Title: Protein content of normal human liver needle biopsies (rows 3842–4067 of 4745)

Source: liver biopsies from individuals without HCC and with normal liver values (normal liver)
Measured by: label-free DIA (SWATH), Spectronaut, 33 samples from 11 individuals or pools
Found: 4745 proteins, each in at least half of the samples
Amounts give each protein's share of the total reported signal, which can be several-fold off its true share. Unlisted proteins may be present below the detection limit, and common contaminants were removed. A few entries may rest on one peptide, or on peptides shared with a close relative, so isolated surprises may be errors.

GNPAT – Dihydroxyacetone phosphate acyltransferase  11 ppm, detected in 28 of 33
RRP1 – Ribosomal RNA processing protein 1 homolog A  11 ppm
FKBP15 – FK506-binding protein 15  11 ppm
KPNA4 – Importin subunit alpha-3  11 ppm, detected in 32 of 33
RRM2B – Ribonucleoside-diphosphate reductase subunit M2 B  11 ppm
TOR1A – Torsin-1A  11 ppm, detected in 31 of 33
ESRRB – Steroid hormone receptor ERR2  11 ppm, detected in 29 of 33
FCN2 – Ficolin-2  11 ppm
LAMA4 – Laminin subunit alpha-4  11 ppm, detected in 19 of 33
PSME3 – Proteasome activator complex subunit 3  11 ppm
MRPL57 – Large ribosomal subunit protein mL63  11 ppm
STAMBP – STAM-binding protein  11 ppm, detected in 32 of 33
CUL5 – Cullin-5  11 ppm
GRWD1 – Glutamate-rich WD repeat-containing protein 1  11 ppm, detected in 27 of 33
DDX19B – ATP-dependent RNA helicase DDX19B  11 ppm, detected in 25 of 33
FCHO2 – F-BAR domain only protein 2  11 ppm
USP10 – Ubiquitin carboxyl-terminal hydrolase 10  11 ppm
NUP50 – Nuclear pore complex protein Nup50  11 ppm
CSRP2 – Cysteine and glycine-rich protein 2  11 ppm
PRKAB1 – 5'-AMP-activated protein kinase subunit beta-1  11 ppm, detected in 31 of 33
MAP1S – Microtubule-associated protein 1S  11 ppm
GUSB – Beta-glucuronidase  11 ppm, detected in 27 of 33
CUL2 – Cullin-2  11 ppm
CSNK1A1 – Casein kinase I isoform alpha  11 ppm
ARFGAP3 – ADP-ribosylation factor GTPase-activating protein 3  11 ppm
IK – Protein Red  11 ppm
NUP205 – Nuclear pore complex protein Nup205  11 ppm, detected in 32 of 33
ERC1 – ELKS/Rab6-interacting/CAST family member 1  11 ppm
PIK3R1 – Phosphatidylinositol 3-kinase regulatory subunit alpha  11 ppm
BAG5 – BAG family molecular chaperone regulator 5  11 ppm, detected in 27 of 33
PHLDB2 – Pleckstrin homology-like domain family B member 2  11 ppm, detected in 30 of 33
MYD88 – Myeloid differentiation primary response protein MyD88  11 ppm, detected in 31 of 33
IGFBP7 – Insulin-like growth factor-binding protein 7  11 ppm
PLOD3 – Multifunctional procollagen lysine hydroxylase and glycosyltransferase LH3  11 ppm, detected in 31 of 33
CHCHD6 – MICOS complex subunit MIC25  11 ppm, detected in 30 of 33
PLP2 – Proteolipid protein 2  11 ppm, detected in 27 of 33
FAM91A1 – Protein FAM91A1  11 ppm
MRPL17 – Large ribosomal subunit protein bL17m  11 ppm
IFT25 – Intraflagellar transport protein 25 homolog  11 ppm, detected in 26 of 33
FADD – FAS-associated death domain protein  11 ppm, detected in 24 of 33
IL18 – Interleukin-18  11 ppm, detected in 27 of 33
EIPR1 – EARP and GARP complex-interacting protein 1  11 ppm, detected in 25 of 33
GLE1 – mRNA export factor GLE1  11 ppm, detected in 17 of 33
MRPS7 – Small ribosomal subunit protein uS7m  11 ppm, detected in 32 of 33
PALLD – Palladin  11 ppm
SH2D4A – SH2 domain-containing protein 4A  11 ppm
ZMIZ2 – Zinc finger MIZ domain-containing protein 2  11 ppm, detected in 29 of 33
CC2D1A – Coiled-coil and C2 domain-containing protein 1A  11 ppm, detected in 32 of 33
MRPS27 – Small ribosomal subunit protein mS27  11 ppm, detected in 32 of 33
SHC1 – SHC-transforming protein 1  11 ppm, detected in 23 of 33
SLC25A24 – Mitochondrial adenyl nucleotide antiporter SLC25A24  11 ppm, detected in 31 of 33
HSPA14 – Heat shock 70 kDa protein 14  11 ppm
EHBP1 – EH domain-binding protein 1  11 ppm
RIPK1 – Receptor-interacting serine/threonine-protein kinase 1  11 ppm
SLC25A16 – Solute carrier family 25 member 16  11 ppm, detected in 26 of 33
G6PC1 – Glucose-6-phosphatase catalytic subunit 1  11 ppm, detected in 24 of 33
PKP4 – Plakophilin-4  11 ppm, detected in 32 of 33
STK39 – STE20/SPS1-related proline-alanine-rich protein kinase  11 ppm, detected in 17 of 33
ARHGAP35 – Rho GTPase-activating protein 35  11 ppm
INSR – Insulin receptor  11 ppm
APOC4 – Apolipoprotein C-IV  11 ppm, detected in 22 of 33
FRRS1 – Ferric-chelate reductase 1  11 ppm, detected in 32 of 33
CBX5 – Chromobox protein homolog 5  11 ppm, detected in 31 of 33
SPG7 – Mitochondrial inner membrane m-AAA protease component paraplegin  11 ppm, detected in 29 of 33
WASHC4 – WASH complex subunit 4  11 ppm
SEPTIN5 – Septin-5  11 ppm
RGPD1 – RANBP2-like and GRIP domain-containing protein 1  11 ppm, detected in 31 of 33
RAB12 – Ras-related protein Rab-12  11 ppm
TTPAL – Alpha-tocopherol transfer protein-like  11 ppm, detected in 26 of 33
SPATA20 – Spermatogenesis-associated protein 20  11 ppm, detected in 22 of 33
MRPS17 – Small ribosomal subunit protein uS17m  11 ppm
PPP1R12C – Protein phosphatase 1 regulatory subunit 12C  11 ppm
SCRN3 – Secernin-3  11 ppm
CFP – Properdin  11 ppm, detected in 19 of 33
ABTB2 – Ankyrin repeat and BTB/POZ domain-containing protein 2  11 ppm, detected in 19 of 33
RABEP1 – Rab GTPase-binding effector protein 1  11 ppm, detected in 31 of 33
HLA-DMB – HLA class II histocompatibility antigen, DM beta chain  11 ppm, detected in 17 of 33
IFIT5 – Interferon-induced protein with tetratricopeptide repeats 5  11 ppm
HLA-DPA1 – HLA class II histocompatibility antigen, DP alpha 1 chain  11 ppm, detected in 27 of 33
TM9SF1 – Transmembrane 9 superfamily member 1  11 ppm, detected in 22 of 33
UNC45A – Protein unc-45 homolog A  11 ppm, detected in 32 of 33
TRNT1 – CCA tRNA nucleotidyltransferase 1, mitochondrial  11 ppm
CASP7 – Caspase-7  11 ppm, detected in 32 of 33
COL5A1 – Collagen alpha-1(V) chain  11 ppm, detected in 17 of 33
SEPTIN4 – Septin-4  11 ppm, detected in 25 of 33
NUDT9 – ADP-ribose pyrophosphatase, mitochondrial  11 ppm, detected in 29 of 33
COPS6 – COP9 signalosome complex subunit 6  11 ppm
IFITM3 – Interferon-induced transmembrane protein 3  11 ppm, detected in 30 of 33
MCAT – Malonyl-CoA-acyl carrier protein transacylase, mitochondrial  11 ppm
PPP2R5A – Serine/threonine-protein phosphatase 2A 56 kDa regulatory subunit alpha isoform  11 ppm, detected in 28 of 33
ITCH – E3 ubiquitin-protein ligase Itchy homolog  11 ppm, detected in 27 of 33
FUCA2 – Plasma alpha-L-fucosidase  11 ppm, detected in 30 of 33
GIGYF2 – GRB10-interacting GYF protein 2  11 ppm
ACOT7 – Cytosolic acyl coenzyme A thioester hydrolase  10 ppm
SMAD2 – Mothers against decapentaplegic homolog 2  10 ppm, detected in 32 of 33
PCOLCE – Procollagen C-endopeptidase enhancer 1  10 ppm
ERCC8 – DNA excision repair protein ERCC-8  10 ppm, detected in 21 of 33
DHRSX – Polyprenol dehydrogenase  10 ppm, detected in 28 of 33
COX11 – Cytochrome c oxidase assembly protein COX11, mitochondrial  10 ppm, detected in 25 of 33
BCAP29 – B-cell receptor-associated protein 29  10 ppm
ZBTB8OS – Protein archease  10 ppm, detected in 31 of 33
NUP153 – Nuclear pore complex protein Nup153  10 ppm
MTG2 – Mitochondrial ribosome-associated GTPase 2  10 ppm, detected in 17 of 33
CHCHD7 – Coiled-coil-helix-coiled-coil-helix domain-containing protein 7  10 ppm, detected in 23 of 33
PPAT – Amidophosphoribosyltransferase  10 ppm, detected in 30 of 33
ATP2B4 – Plasma membrane calcium-transporting ATPase 4  10 ppm, detected in 26 of 33
GOSR1 – Golgi SNAP receptor complex member 1  10 ppm
GOPC – Golgi-associated PDZ and coiled-coil motif-containing protein  10 ppm
PTGFRN – Prostaglandin F2 receptor negative regulator  10 ppm, detected in 31 of 33
TAP1 – Antigen peptide transporter 1  10 ppm, detected in 32 of 33
TUBG1 – Tubulin gamma-1 chain  10 ppm, detected in 31 of 33
EMSY – BRCA2-interacting transcriptional repressor EMSY  10 ppm, detected in 17 of 33
ATG16L1 – Autophagy-related protein 16-1  10 ppm, detected in 31 of 33
NUP155 – Nuclear pore complex protein Nup155  10 ppm, detected in 32 of 33
MTIF2 – Translation initiation factor IF-2, mitochondrial  10 ppm, detected in 31 of 33
CHPT1 – Cholinephosphotransferase 1  10 ppm, detected in 17 of 33
ANO1 – Anoctamin-1  10 ppm, detected in 32 of 33
RAD50 – DNA repair protein RAD50  10 ppm
RPP25L – Ribonuclease P protein subunit p25-like protein  10 ppm, detected in 28 of 33
UBQLN2 – Ubiquilin-2  10 ppm, detected in 31 of 33
LZTFL1 – Leucine zipper transcription factor-like protein 1  10 ppm, detected in 26 of 33
EXOC7 – Exocyst complex component 7  10 ppm, detected in 28 of 33
UBXN6 – UBX domain-containing protein 6  10 ppm
STAT2 – Signal transducer and activator of transcription 2  10 ppm, detected in 25 of 33
C8G – Complement component C8 gamma chain  10 ppm, detected in 29 of 33
SDF4 – 45 kDa calcium-binding protein  10 ppm
ERGIC3 – Endoplasmic reticulum-Golgi intermediate compartment protein 3  10 ppm, detected in 31 of 33
WDR5 – WD repeat-containing protein 5  10 ppm
MAPK14 – Mitogen-activated protein kinase 14  10 ppm
DNAJC5 – DnaJ homolog subfamily C member 5  10 ppm
PPP1R12A – Protein phosphatase 1 regulatory subunit 12A  10 ppm
MAN2A1 – Alpha-mannosidase 2  10 ppm
SCAF4 – SR-related and CTD-associated factor 4  10 ppm
ALG13 – UDP-N-acetylglucosamine transferase subunit ALG13  10 ppm, detected in 28 of 33
SUMF1 – Formylglycine-generating enzyme  10 ppm, detected in 24 of 33
IRS1 – Insulin receptor substrate 1  10 ppm, detected in 29 of 33
CPSF3 – Cleavage and polyadenylation specificity factor subunit 3  10 ppm, detected in 32 of 33
PRG4 – Proteoglycan 4  10 ppm
ABCD4 – Lysosomal cobalamin transporter ABCD4  10 ppm
SYTL4 – Synaptotagmin-like protein 4  10 ppm, detected in 31 of 33
RGPD3 – RanBP2-like and GRIP domain-containing protein 3  10 ppm
SNX4 – Sorting nexin-4  10 ppm
PPME1 – Protein phosphatase methylesterase 1  10 ppm
VASN – Vasorin  10 ppm, detected in 25 of 33
PPIH – Peptidyl-prolyl cis-trans isomerase H  10 ppm, detected in 30 of 33
TRIP6 – Thyroid receptor-interacting protein 6  10 ppm
PRG2 – Bone marrow proteoglycan  10 ppm, detected in 19 of 33
NUP62 – Nuclear pore glycoprotein p62  10 ppm, detected in 30 of 33
THY1 – Thy-1 membrane glycoprotein  10 ppm, detected in 22 of 33
VPS26C – Vacuolar protein sorting-associated protein 26C  10 ppm, detected in 27 of 33
RFC2 – Replication factor C subunit 2  10 ppm, detected in 19 of 33
TCERG1 – Transcription elongation regulator 1  10 ppm, detected in 31 of 33
MRPS2 – Small ribosomal subunit protein uS2m  10 ppm
TRADD – Tumor necrosis factor receptor type 1-associated DEATH domain protein  10 ppm, detected in 27 of 33
TMEM175 – Endosomal/lysosomal proton channel TMEM175  10 ppm
CYP7B1 – Cytochrome P450 7B1  10 ppm, detected in 25 of 33
TBC1D13 – TBC1 domain family member 13  10 ppm
MYO1G – Unconventional myosin-Ig  10 ppm, detected in 25 of 33
SRCIN1 – SRC kinase signaling inhibitor 1  10 ppm, detected in 18 of 33
PPP1R14B – Protein phosphatase 1 regulatory subunit 14B  10 ppm, detected in 27 of 33
NMT2 – Glycylpeptide N-tetradecanoyltransferase 2  9.9 ppm
AKT2 – RAC-beta serine/threonine-protein kinase  9.9 ppm
TP53I3 – Quinone oxidoreductase PIG3  9.9 ppm, detected in 30 of 33
PPP6R3 – Serine/threonine-protein phosphatase 6 regulatory subunit 3  9.9 ppm
MMS19 – MMS19 nucleotide excision repair protein homolog  9.9 ppm, detected in 30 of 33
WDR48 – WD repeat-containing protein 48  9.9 ppm, detected in 31 of 33
RECQL – ATP-dependent DNA helicase Q1  9.9 ppm
JAK1 – Tyrosine-protein kinase JAK1  9.9 ppm, detected in 28 of 33
MIPEP – Mitochondrial intermediate peptidase  9.9 ppm, detected in 32 of 33
LMF1 – Lipase maturation factor 1  9.9 ppm, detected in 20 of 33
REPS1 – RalBP1-associated Eps domain-containing protein 1  9.9 ppm
GRIPAP1 – GRIP1-associated protein 1  9.9 ppm, detected in 31 of 33
SMAP1 – Stromal membrane-associated protein 1  9.9 ppm, detected in 18 of 33
C16orf46 – Uncharacterized protein C16orf46  9.9 ppm, detected in 30 of 33
SPART – Spartin  9.9 ppm, detected in 27 of 33
RNF213 – E3 ubiquitin-protein ligase RNF213  9.8 ppm
STX4 – Syntaxin-4  9.8 ppm
ELP1 – Elongator complex protein 1  9.8 ppm, detected in 31 of 33
PUS1 – Pseudouridylate synthase 1 homolog  9.8 ppm, detected in 28 of 33
BNIP3 – BCL2/adenovirus E1B 19 kDa protein-interacting protein 3  9.8 ppm
TBCE – Tubulin-specific chaperone E  9.8 ppm
DNAJC13 – DnaJ homolog subfamily C member 13  9.8 ppm, detected in 32 of 33
KYAT1 – Kynurenine--oxoglutarate transaminase 1  9.8 ppm, detected in 28 of 33
SEH1L – Nucleoporin SEH1  9.8 ppm, detected in 31 of 33
HEXIM1 – Protein HEXIM1  9.7 ppm, detected in 25 of 33
GIMAP8 – GTPase IMAP family member 8  9.7 ppm
UBE2V2 – Ubiquitin-conjugating enzyme E2 variant 2  9.7 ppm, detected in 21 of 33
CCDC9 – Coiled-coil domain-containing protein 9  9.7 ppm, detected in 25 of 33
SSC5D – Soluble scavenger receptor cysteine-rich domain-containing protein SSC5D  9.7 ppm, detected in 20 of 33
TIMM10B – Mitochondrial import inner membrane translocase subunit Tim10 B  9.7 ppm
DERL2 – Derlin-2  9.7 ppm, detected in 23 of 33
GOLGA3 – Golgin subfamily A member 3  9.7 ppm
MAP2K4 – Dual specificity mitogen-activated protein kinase kinase 4  9.7 ppm, detected in 22 of 33
MYBBP1A – Myb-binding protein 1A  9.6 ppm
PANK4 – 4'-phosphopantetheine phosphatase  9.6 ppm, detected in 30 of 33
SLC6A1 – Sodium- and chloride-dependent GABA transporter 1  9.6 ppm
TBCEL – Tubulin-specific chaperone cofactor E-like protein  9.6 ppm, detected in 28 of 33
POLDIP3 – Polymerase delta-interacting protein 3  9.6 ppm
ITGB2 – Integrin beta-2  9.6 ppm
TCAF2 – TRPM8 channel-associated factor 2  9.5 ppm, detected in 27 of 33
SETD7 – Histone-lysine N-methyltransferase SETD7  9.5 ppm
DNAJC12 – DnaJ homolog subfamily C member 12  9.5 ppm, detected in 21 of 33
SLC35D1 – Nucleotide sugar transporter SLC35D1  9.5 ppm, detected in 22 of 33
TOR1B – Torsin-1B  9.5 ppm, detected in 23 of 33
AP3D1 – AP-3 complex subunit delta-1  9.5 ppm
FADS2 – Acyl-CoA 6-desaturase  9.5 ppm, detected in 29 of 33
STC2 – Stanniocalcin-2  9.5 ppm, detected in 18 of 33
GOLGB1 – Golgin subfamily B member 1  9.5 ppm
STAT6 – Signal transducer and activator of transcription 6  9.5 ppm, detected in 30 of 33
PSMG3 – Proteasome assembly chaperone 3  9.5 ppm, detected in 29 of 33
TRMT61B – tRNA (adenine(58)-N(1))-methyltransferase, mitochondrial  9.5 ppm
WTAP – Pre-mRNA-splicing regulator WTAP  9.5 ppm, detected in 29 of 33
RBM26 – RNA-binding protein 26  9.4 ppm, detected in 32 of 33
SDHAF2 – Succinate dehydrogenase assembly factor 2, mitochondrial  9.4 ppm, detected in 27 of 33
PSMD10 – 26S proteasome non-ATPase regulatory subunit 10  9.4 ppm
RNF114 – E3 ubiquitin-protein ligase RNF114  9.4 ppm, detected in 30 of 33
NFKB1 – Nuclear factor NF-kappa-B p105 subunit  9.4 ppm
NLRX1 – NLR family member X1  9.4 ppm, detected in 31 of 33
VAMP7 – Vesicle-associated membrane protein 7  9.4 ppm, detected in 32 of 33
COG2 – Conserved oligomeric Golgi complex subunit 2  9.4 ppm, detected in 23 of 33
EXOSC5 – Exosome complex component RRP46  9.4 ppm, detected in 21 of 33
RCE1 – CAAX prenyl protease 2  9.4 ppm, detected in 28 of 33
BAP1 – Ubiquitin carboxyl-terminal hydrolase BAP1  9.3 ppm, detected in 25 of 33
ITGAV – Integrin alpha-V  9.3 ppm, detected in 30 of 33
MARS2 – Methionine--tRNA ligase, mitochondrial  9.3 ppm, detected in 24 of 33
PLCB3 – 1-phosphatidylinositol 4,5-bisphosphate phosphodiesterase beta-3  9.3 ppm